**MG 0:0_18:2_0:0**

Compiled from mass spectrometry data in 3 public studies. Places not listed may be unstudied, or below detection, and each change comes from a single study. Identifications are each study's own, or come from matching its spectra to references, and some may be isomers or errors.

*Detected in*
• amniotic fluid (Homo sapiens): 1 study
• blood plasma (Mirounga angustirostris): 1 study
• kidney cortex (Mus musculus): 1 study